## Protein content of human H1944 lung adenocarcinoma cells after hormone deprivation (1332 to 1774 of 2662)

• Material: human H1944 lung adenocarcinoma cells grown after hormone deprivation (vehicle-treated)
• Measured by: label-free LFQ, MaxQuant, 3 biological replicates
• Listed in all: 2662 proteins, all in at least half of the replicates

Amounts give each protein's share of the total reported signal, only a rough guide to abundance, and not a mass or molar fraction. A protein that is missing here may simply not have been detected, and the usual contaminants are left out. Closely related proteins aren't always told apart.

1332. RAC1/RAC2/RAC3 [P63000] — 100 ppm, seen in 2 of 3
1333. GORASP2 [Q9H8Y8] — 100 ppm
1334. NELFB [Q8WX92] — 100 ppm
1335. OCIAD2 [Q56VL3] — 100 ppm
1336. SDF4 [Q9BRK5] — 100 ppm
1337. SNX2 [O60749] — 100 ppm
1338. DDX42 [Q86XP3] — 100 ppm
1339. STK24 [Q9Y6E0] — 100 ppm
1340. REEP5 [Q00765] — 100 ppm, seen in 2 of 3
1341. PMM2 [O15305] — 100 ppm
1342. ACADS [P16219] — 100 ppm
1343. DDX20 [Q9UHI6] — 100 ppm
1344. NCSTN [Q92542] — 100 ppm
1345. LAMTOR3 [Q9UHA4] — 100 ppm
1346. ATP6V1E1 [P36543] — 100 ppm
1347. PPIL1 [Q9Y3C6] — 100 ppm, seen in 2 of 3
1348. THUMPD1 [Q9NXG2] — 100 ppm
1349. WDR43 [Q15061] — 100 ppm
1350. SMARCC2 [Q8TAQ2] — 100 ppm
1351. GAA [P10253] — 100 ppm
1352. CBX1 [P83916] — 100 ppm
1353. POLR1C [O15160] — 100 ppm
1354. PTPN11 [Q06124] — 100 ppm
1355. RRS1 [Q15050] — 99 ppm
1356. SEC23IP [Q9Y6Y8] — 99 ppm
1357. FXR2 [P51116] — 99 ppm
1358. GOLGA3 [Q08378] — 99 ppm
1359. KPNA3 [O00505] — 99 ppm
1360. NDUFV2 [P19404] — 99 ppm
1361. CNP [P09543] — 99 ppm
1362. SCAMP2 [O15127] — 99 ppm
1363. OGDH [Q02218] — 99 ppm
1364. SLTM [Q9NWH9] — 99 ppm
1365. LIN7C [Q9NUP9] — 99 ppm
1366. MCTS1 [Q9ULC4] — 98 ppm
1367. EPS8 [Q12929] — 98 ppm
1368. JUP [P14923] — 98 ppm
1369. NCLN [Q969V3] — 98 ppm
1370. CTNND1 [O60716] — 98 ppm
1371. FAM98B [Q52LJ0] — 98 ppm
1372. PYGL [P06737] — 98 ppm
1373. TIMM8A [O60220] — 97 ppm
1374. ATP6V1B2 [P21281] — 97 ppm
1375. TRIM25 [Q14258] — 97 ppm
1376. EIF4A2 [Q14240] — 97 ppm
1377. DNAJC3 [Q13217] — 97 ppm
1378. CAPN1 [P07384] — 97 ppm
1379. DPM1 [O60762] — 97 ppm
1380. PSIP1 [O75475] — 96 ppm
1381. ACP1 [P24666] — 96 ppm
1382. FAM50A [Q14320] — 96 ppm
1383. NUP54 [Q7Z3B4] — 96 ppm
1384. HARS1 [P12081] — 96 ppm
1385. UBA3 [Q8TBC4] — 96 ppm
1386. IMPA1 [P29218] — 96 ppm
1387. NPM3 [O75607] — 96 ppm
1388. PRPF6 [O94906] — 95 ppm
1389. HDGFL2 [Q7Z4V5] — 95 ppm
1390. COPS2 [P61201] — 95 ppm
1391. VAT1 [Q99536] — 95 ppm
1392. UBE2D3/UBE2D2 [P61077] — 95 ppm, seen in 2 of 3
1393. HSPA4L [O95757] — 95 ppm
1394. DYNLRB1/DYNLRB2 [Q9NP97] — 95 ppm
1395. CAD [P27708] — 95 ppm
1396. UBE2K [P61086] — 94 ppm
1397. CMAS [Q8NFW8] — 94 ppm
1398. M6PR [P20645] — 94 ppm, seen in 2 of 3
1399. MAT2B [Q9NZL9] — 94 ppm
1400. NUDT19 [A8MXV4] — 94 ppm
1401. COA6 [Q5JTJ3] — 94 ppm, seen in 2 of 3
1402. ITGB4 [P16144] — 94 ppm
1403. JPT2 [Q9H910] — 94 ppm
1404. MRPL45 [Q9BRJ2] — 94 ppm, seen in 2 of 3
1405. TTLL12 [Q14166] — 94 ppm
1406. ACBD3 [Q9H3P7] — 93 ppm
1407. FLII [Q13045] — 93 ppm
1408. GNAI2 [P04899] — 93 ppm
1409. DYNLT1 [P63172] — 93 ppm
1410. PNP [P00491] — 93 ppm
1411. HGS [O14964] — 93 ppm
1412. FXYD2 [P54710] — 92 ppm, seen in 2 of 3
1413. SCRIB [Q14160] — 92 ppm
1414. WBP11 [Q9Y2W2] — 92 ppm
1415. WDR18 [Q9BV38] — 92 ppm
1416. EIF4G2 [P78344] — 92 ppm
1417. SACM1L [Q9NTJ5] — 92 ppm
1418. SEC24C [P53992] — 92 ppm
1419. PUS1 [Q9Y606] — 92 ppm
1420. LYN [P07948] — 92 ppm
1421. SEC23A [Q15436] — 92 ppm
1422. GOLPH3 [Q9H4A6] — 92 ppm
1423. HSDL2 [Q6YN16] — 92 ppm
1424. ADH6 [P28332] — 92 ppm
1425. ALDH16A1 [Q8IZ83] — 91 ppm
1426. TOMM5 [Q8N4H5] — 91 ppm
1427. CRAT [P43155] — 91 ppm, seen in 2 of 3
1428. EIF2A [Q9BY44] — 91 ppm
1429. STRN3 [Q13033] — 91 ppm
1430. CDC5L [Q99459] — 91 ppm
1431. GNPNAT1 [Q96EK6] — 91 ppm
1432. EDC4 [Q6P2E9] — 91 ppm
1433. PPP1CB [P62140] — 90 ppm
1434. CAVIN1 [Q6NZI2] — 90 ppm
1435. RPF2 [Q9H7B2] — 90 ppm
1436. ACBD5 [Q5T8D3] — 90 ppm
1437. SF3B4 [Q15427] — 90 ppm
1438. EPCAM [P16422] — 90 ppm, seen in 2 of 3
1439. DDX54 [Q8TDD1] — 90 ppm
1440. CZIB [Q9NWV4] — 89 ppm
1441. NDUFB7 [P17568] — 89 ppm, seen in 2 of 3
1442. DDAH1 [O94760] — 89 ppm
1443. MTX1 [Q13505] — 89 ppm
1444. PDZD11 [Q5EBL8] — 89 ppm
1445. NUP210 [Q8TEM1] — 89 ppm
1446. ZFR [Q96KR1] — 89 ppm
1447. POLDIP2 [Q9Y2S7] — 89 ppm
1448. PAM16 [Q9Y3D7] — 89 ppm
1449. CPSF7 [Q8N684] — 89 ppm
1450. MYO18A [Q92614] — 89 ppm
1451. PEPD [P12955] — 89 ppm
1452. IDE [P14735] — 88 ppm
1453. PWP1 [Q13610] — 88 ppm
1454. SELENBP1 [Q13228] — 88 ppm
1455. AATF [Q9NY61] — 88 ppm
1456. NAPRT [Q6XQN6] — 88 ppm
1457. SEPTIN11 [Q9NVA2] — 88 ppm
1458. STX12 [Q86Y82] — 88 ppm
1459. TBRG4 [Q969Z0] — 88 ppm
1460. TRA2A [Q13595] — 88 ppm
1461. LSM2 [Q9Y333] — 88 ppm
1462. GNG12 [Q9UBI6] — 88 ppm, seen in 2 of 3
1463. NRDC [O43847] — 88 ppm
1464. HDAC1 [Q13547] — 87 ppm
1465. HMBS [P08397] — 87 ppm
1466. PPP5C [P53041] — 87 ppm
1467. PPT1 [P50897] — 87 ppm
1468. PSMD8 [P48556] — 87 ppm
1469. MPZL1 [O95297] — 87 ppm
1470. DCTN2 [Q13561] — 87 ppm
1471. PWP2 [Q15269] — 87 ppm
1472. TMBIM6 [P55061] — 87 ppm, seen in 2 of 3
1473. SRPRA [P08240] — 87 ppm
1474. FAF2 [Q96CS3] — 87 ppm
1475. PUM3 [Q15397] — 87 ppm
1476. S100A14 [Q9HCY8] — 86 ppm
1477. PRRC2A [P48634] — 86 ppm
1478. PFDN1 [O60925] — 86 ppm
1479. YTHDF2 [Q9Y5A9] — 86 ppm
1480. PPP4R3A [Q6IN85] — 86 ppm
1481. COPS6 [Q7L5N1] — 86 ppm
1482. ATP6V0D1 [P61421] — 86 ppm
1483. HP1BP3 [Q5SSJ5] — 86 ppm
1484. RFC4 [P35249] — 86 ppm
1485. LPP [Q93052] — 86 ppm
1486. MRTO4 [Q9UKD2] — 86 ppm
1487. PLAA [Q9Y263] — 86 ppm
1488. CPD [O75976] — 86 ppm
1489. MKI67 [P46013] — 86 ppm
1490. NLN [Q9BYT8] — 85 ppm
1491. CPNE1 [Q99829] — 85 ppm
1492. EXOSC4 [Q9NPD3] — 85 ppm
1493. CTBP1 [Q13363] — 85 ppm
1494. EPB41L2 [O43491] — 85 ppm
1495. CTSC [P53634] — 85 ppm
1496. H6PD [O95479] — 85 ppm
1497. SNX1 [Q13596] — 84 ppm
1498. GAR1 [Q9NY12] — 84 ppm, seen in 2 of 3
1499. NDUFA2 [O43678] — 84 ppm
1500. GLOD4 [Q9HC38] — 84 ppm
1501. UCHL5 [Q9Y5K5] — 84 ppm
1502. PC [P11498] — 84 ppm
1503. COX7A2L [O14548] — 84 ppm
1504. FAM162A [Q96A26] — 84 ppm
1505. DAG1 [Q14118] — 84 ppm
1506. AIFM2 [Q9BRQ8] — 84 ppm
1507. CIAPIN1 [Q6FI81] — 84 ppm
1508. SYNJ2BP [P57105] — 84 ppm
1509. AP1B1 [Q10567] — 84 ppm
1510. NDUFA10 [O95299] — 84 ppm, seen in 2 of 3
1511. KPNA4 [O00629] — 83 ppm, seen in 2 of 3
1512. YTHDC1 [Q96MU7] — 83 ppm
1513. COPS3 [Q9UNS2] — 83 ppm
1514. NAA10 [P41227] — 83 ppm
1515. SDC1 [P18827] — 83 ppm
1516. TRMT112 [Q9UI30] — 83 ppm
1517. PLS1 [Q14651] — 83 ppm
1518. TUBB2A/TUBB2B [Q13885] — 83 ppm
1519. RBM26 [Q5T8P6] — 83 ppm
1520. TECR [Q9NZ01] — 82 ppm, seen in 2 of 3
1521. SMC2 [O95347] — 82 ppm
1522. PGRMC2 [O15173] — 82 ppm
1523. NOC2L [Q9Y3T9] — 82 ppm
1524. PAIP1 [Q9H074] — 82 ppm
1525. DHX36 [Q9H2U1] — 82 ppm
1526. MRPS35 [P82673] — 82 ppm
1527. NUP153 [P49790] — 82 ppm
1528. RAB5IF [Q9BUV8] — 82 ppm
1529. BOP1 [Q14137] — 82 ppm
1530. EPN1 [Q9Y6I3] — 82 ppm
1531. COPS4 [Q9BT78] — 82 ppm
1532. CNOT1 [A5YKK6] — 82 ppm
1533. CSTF1 [Q05048] — 82 ppm
1534. NOMO2/NOMO3/NOMO1 [Q5JPE7] — 82 ppm
1535. SNX27 [Q96L92] — 82 ppm, seen in 2 of 3
1536. GOLGA2 [Q08379] — 82 ppm
1537. SAMM50 [Q9Y512] — 82 ppm
1538. GNB4 [Q9HAV0] — 82 ppm, seen in 2 of 3
1539. GBA1 [P04062] — 82 ppm
1540. DNAJC7 [Q99615] — 81 ppm
1541. GRWD1 [Q9BQ67] — 81 ppm
1542. PRPF3 [O43395] — 81 ppm
1543. SRPK1 [Q96SB4] — 81 ppm
1544. GPRC5A [Q8NFJ5] — 81 ppm, seen in 2 of 3
1545. STX7 [O15400] — 81 ppm
1546. PDLIM1 [O00151] — 81 ppm
1547. PTPN23 [Q9H3S7] — 81 ppm
1548. BPNT1 [O95861] — 81 ppm
1549. NDUFB5 [O43674] — 81 ppm, seen in 2 of 3
1550. DNM2 [P50570] — 81 ppm
1551. HSD17B11 [Q8NBQ5] — 81 ppm
1552. RBM4/RBM4B [Q9BWF3] — 81 ppm
1553. RRP9 [O43818] — 81 ppm
1554. COPS5 [Q92905] — 80 ppm
1555. WDHD1 [O75717] — 80 ppm
1556. UPF1 [Q92900] — 80 ppm
1557. YBEY [P58557] — 80 ppm
1558. IDH3G [P51553] — 80 ppm
1559. MIX23 [Q4VC31] — 80 ppm, seen in 2 of 3
1560. TBL2 [Q9Y4P3] — 80 ppm
1561. ALG1 [Q9BT22] — 80 ppm
1562. ERGIC1 [Q969X5] — 80 ppm
1563. ARL8B [Q9NVJ2] — 80 ppm
1564. GSTM1 [P09488] — 79 ppm
1565. DAP3 [P51398] — 79 ppm
1566. PPCS [Q9HAB8] — 79 ppm
1567. UCHL3 [P15374] — 79 ppm
1568. COASY [Q13057] — 79 ppm
1569. NRAS/HRAS [P01111] — 79 ppm
1570. PSPC1 [Q8WXF1] — 79 ppm
1571. GRN [P28799] — 79 ppm, seen in 2 of 3
1572. NELFCD [Q8IXH7] — 79 ppm, seen in 2 of 3
1573. TMEM165 [Q9HC07] — 79 ppm
1574. RO60 [P10155] — 79 ppm
1575. PMPCA [Q10713] — 79 ppm
1576. PLXNB2 [O15031] — 78 ppm
1577. BUD23 [O43709] — 78 ppm
1578. TOM1 [O60784] — 78 ppm
1579. SH3BGRL [O75368] — 78 ppm
1580. GNL2 [Q13823] — 78 ppm
1581. PCYOX1 [Q9UHG3] — 78 ppm
1582. ALDH7A1 [P49419] — 78 ppm
1583. ENY2 [Q9NPA8] — 78 ppm, seen in 2 of 3
1584. LYPLAL1 [Q5VWZ2] — 78 ppm
1585. SBDS [Q9Y3A5] — 78 ppm
1586. USP39 [Q53GS9] — 78 ppm
1587. SPINT2 [O43291] — 78 ppm, seen in 2 of 3
1588. SMC4 [Q9NTJ3] — 77 ppm
1589. HGD [Q93099] — 77 ppm
1590. SRRM1 [Q8IYB3] — 77 ppm
1591. PRKRA [O75569] — 77 ppm
1592. ADSS2 [P30520] — 77 ppm
1593. CKMT1A [P12532] — 77 ppm
1594. MRPS31 [Q92665] — 77 ppm
1595. DERA [Q9Y315] — 77 ppm
1596. NSA2 [O95478] — 77 ppm, seen in 2 of 3
1597. CELF1 [Q92879] — 77 ppm
1598. ZMPSTE24 [O75844] — 77 ppm
1599. CUTA [O60888] — 77 ppm
1600. PCK2 [Q16822] — 77 ppm
1601. SUMF2 [Q8NBJ7] — 77 ppm
1602. SQLE [Q14534] — 77 ppm
1603. CPOX [P36551] — 77 ppm
1604. NUMB [P49757] — 76 ppm
1605. AGRN [O00468] — 76 ppm
1606. NCBP1 [Q09161] — 76 ppm
1607. ACTL6A [O96019] — 76 ppm
1608. CUL3 [Q13618] — 76 ppm
1609. SKIC8 [Q9GZS3] — 76 ppm
1610. DYNC1LI1 [Q9Y6G9] — 76 ppm
1611. COLGALT1 [Q8NBJ5] — 76 ppm
1612. SEC61G [P60059] — 76 ppm
1613. TOP2A [P11388] — 76 ppm
1614. PDS5A [Q29RF7] — 76 ppm
1615. CD81 [P60033] — 76 ppm
1616. PRPF31 [Q8WWY3] — 76 ppm
1617. HGH1 [Q9BTY7] — 75 ppm
1618. ATP1B3 [P54709] — 75 ppm
1619. FAM3C [Q92520] — 75 ppm, seen in 2 of 3
1620. PLPBP [O94903] — 75 ppm
1621. PPP2R2A [P63151] — 75 ppm
1622. FAHD1 [Q6P587] — 75 ppm
1623. ANXA6 [P08133] — 74 ppm
1624. PSMD5 [Q16401] — 74 ppm
1625. RHOT2 [Q8IXI1] — 74 ppm
1626. AGK [Q53H12] — 74 ppm
1627. UPP1 [Q16831] — 74 ppm
1628. BID [P55957] — 74 ppm
1629. ATXN10 [Q9UBB4] — 74 ppm
1630. TM9SF4 [Q92544] — 74 ppm
1631. MOV10 [Q9HCE1] — 74 ppm
1632. OAT [P04181] — 74 ppm
1633. WDR5 [P61964] — 74 ppm
1634. GSS [P48637] — 74 ppm
1635. SCFD1 [Q8WVM8] — 74 ppm
1636. CHMP4B [Q9H444] — 74 ppm
1637. MRPS9 [P82933] — 73 ppm, seen in 2 of 3
1638. SLC12A7 [Q9Y666] — 73 ppm
1639. CLPX [O76031] — 73 ppm
1640. SRP9 [P49458] — 73 ppm, seen in 2 of 3
1641. RBM17 [Q96I25] — 73 ppm
1642. OSBP [P22059] — 73 ppm
1643. IFI35 [P80217] — 73 ppm
1644. C11orf54 [Q9H0W9] — 73 ppm
1645. SRSF11 [Q05519] — 73 ppm
1646. SMARCA5 [O60264] — 73 ppm
1647. HUWE1 [Q7Z6Z7] — 73 ppm
1648. UCK2 [Q9BZX2] — 73 ppm
1649. ABCC2 [Q92887] — 73 ppm
1650. HEXA [P06865] — 73 ppm
1651. DIS3 [Q9Y2L1] — 73 ppm
1652. LRBA [P50851] — 73 ppm
1653. NAE1 [Q13564] — 73 ppm
1654. PLBD2 [Q8NHP8] — 73 ppm
1655. FIS1 [Q9Y3D6] — 73 ppm
1656. AP1G1 [O43747] — 72 ppm
1657. EPS8L2 [Q9H6S3] — 72 ppm
1658. CFL2 [Q9Y281] — 72 ppm
1659. TRAM1 [Q15629] — 72 ppm
1660. AP1M1 [Q9BXS5] — 72 ppm
1661. MAK16 [Q9BXY0] — 72 ppm
1662. NIT2 [Q9NQR4] — 72 ppm
1663. ABCB6 [Q9NP58] — 72 ppm
1664. MRPS34 [P82930] — 72 ppm
1665. CCAR1 [Q8IX12] — 72 ppm
1666. NDUFB3 [O43676] — 72 ppm
1667. ZC3H4 [Q9UPT8] — 72 ppm
1668. MRPS7 [Q9Y2R9] — 72 ppm, seen in 2 of 3
1669. NOC3L [Q8WTT2] — 72 ppm
1670. RANBP2 [P49792] — 72 ppm
1671. PLCH1 [Q4KWH8] — 71 ppm, seen in 2 of 3
1672. CALD1 [Q05682] — 71 ppm
1673. IQGAP2 [Q13576] — 71 ppm
1674. TUBG1/TUBG2 [P23258] — 71 ppm
1675. GEMIN5 [Q8TEQ6] — 71 ppm
1676. ADRM1 [Q16186] — 71 ppm, seen in 2 of 3
1677. GLB1 [P16278] — 71 ppm
1678. PAFAH1B3 [Q15102] — 71 ppm
1679. VBP1 [P61758] — 71 ppm
1680. SLC25A24 [Q6NUK1] — 71 ppm
1681. GIGYF2 [Q6Y7W6] — 71 ppm
1682. MRPS23 [Q9Y3D9] — 71 ppm
1683. SON [P18583] — 71 ppm
1684. NDUFA9 [Q16795] — 71 ppm
1685. PRXL2A [Q9BRX8] — 71 ppm
1686. ABCF2 [Q9UG63] — 71 ppm
1687. KPNA6 [O60684] — 71 ppm
1688. IKBIP [Q70UQ0] — 70 ppm, seen in 2 of 3
1689. HEATR1 [Q9H583] — 70 ppm
1690. SEC11A [P67812] — 70 ppm
1691. ENOPH1 [Q9UHY7] — 70 ppm
1692. DNAJB4 [Q9UDY4] — 70 ppm
1693. OAS2 [P29728] — 70 ppm
1694. SEC11C [Q9BY50] — 70 ppm
1695. NUDCD1 [Q96RS6] — 70 ppm
1696. PMPCB [O75439] — 70 ppm
1697. ATP6V1G1 [O75348] — 70 ppm
1698. LARP4 [Q71RC2] — 70 ppm
1699. MSH2 [P43246] — 70 ppm
1700. SLC25A4 [P12235] — 70 ppm, seen in 2 of 3
1701. SORD [Q00796] — 70 ppm
1702. ACSL4 [O60488] — 69 ppm
1703. DNPEP [Q9ULA0] — 69 ppm
1704. PDAP1 [Q13442] — 69 ppm, seen in 2 of 3
1705. ITPR3 [Q14573] — 69 ppm
1706. PSMB9 [P28065] — 69 ppm
1707. ROCK2 [O75116] — 69 ppm
1708. PYCR1 [P32322] — 69 ppm
1709. CCDC51 [Q96ER9] — 69 ppm, seen in 2 of 3
1710. SRM [P19623] — 69 ppm
1711. ESYT1 [Q9BSJ8] — 69 ppm
1712. SPART [Q8N0X7] — 69 ppm
1713. ISCU [Q9H1K1] — 69 ppm
1714. MRPS27 [Q92552] — 69 ppm
1715. ARL1 [P40616] — 69 ppm
1716. SLC25A13 [Q9UJS0] — 69 ppm
1717. CEBPB [P17676] — 68 ppm, seen in 2 of 3
1718. NDUFA6 [P56556] — 68 ppm
1719. IFI44 [Q8TCB0] — 68 ppm
1720. GLUL [P15104] — 68 ppm
1721. EIF2B1 [Q14232] — 68 ppm
1722. SYMPK [Q92797] — 68 ppm
1723. PITPNB [P48739] — 68 ppm
1724. DDX27 [Q96GQ7] — 68 ppm
1725. SNW1 [Q13573] — 68 ppm
1726. ARL6IP4 [Q66PJ3] — 68 ppm
1727. DNAJA3 [Q96EY1] — 68 ppm
1728. PRKAR2A [P13861] — 68 ppm
1729. COX20 [Q5RI15] — 68 ppm, seen in 2 of 3
1730. MRPL14 [Q6P1L8] — 68 ppm
1731. TAP2 [Q03519] — 68 ppm
1732. ACSL1 [P33121] — 67 ppm
1733. GALE [Q14376] — 67 ppm
1734. LCN2 [P80188] — 67 ppm
1735. PTRH2 [Q9Y3E5] — 67 ppm
1736. PAK1IP1 [Q9NWT1] — 67 ppm
1737. STXBP2 [Q15833] — 67 ppm
1738. NPLOC4 [Q8TAT6] — 67 ppm
1739. AGTRAP [Q6RW13] — 67 ppm
1740. PTP4A1/PTP4A2 [Q93096] — 67 ppm
1741. VTA1 [Q9NP79] — 67 ppm
1742. NDUFB1 [O75438] — 67 ppm, seen in 2 of 3
1743. CHMP4A [Q9BY43] — 67 ppm
1744. CAPZA2 [P47755] — 67 ppm
1745. MAP1LC3B2/MAP1LC3B/MAP1LC3A [A6NCE7] — 66 ppm
1746. TBCE [Q15813] — 66 ppm
1747. HNRNPLL [Q8WVV9] — 66 ppm
1748. DARS2 [Q6PI48] — 66 ppm
1749. PGLS [O95336] — 66 ppm
1750. PELP1 [Q8IZL8] — 66 ppm
1751. CHCHD10 [Q8WYQ3] — 66 ppm, seen in 2 of 3
1752. NUP214 [P35658] — 66 ppm
1753. MTAP [Q13126] — 66 ppm
1754. SAFB2 [Q14151] — 66 ppm
1755. MYG1 [Q9HB07] — 66 ppm
1756. NNT [Q13423] — 65 ppm
1757. ZC3H14 [Q6PJT7] — 65 ppm
1758. RHEB [Q15382] — 65 ppm
1759. WDR82 [Q6UXN9] — 65 ppm
1760. FECH [P22830] — 65 ppm, seen in 2 of 3
1761. LSM4 [Q9Y4Z0] — 65 ppm
1762. UMPS [P11172] — 65 ppm
1763. RRP1 [P56182] — 65 ppm
1764. UTP15 [Q8TED0] — 65 ppm
1765. CISD1 [Q9NZ45] — 65 ppm
1766. MYO1B [O43795] — 65 ppm
1767. MRRF [Q96E11] — 65 ppm
1768. POFUT1 [Q9H488] — 64 ppm
1769. TMA16 [Q96EY4] — 64 ppm
1770. PDLIM7 [Q9NR12] — 64 ppm
1771. MCCC2 [Q9HCC0] — 64 ppm
1772. ADPGK [Q9BRR6] — 64 ppm
1773. SLK [Q9H2G2] — 64 ppm
1774. ANKFY1 [Q9P2R3] — 64 ppm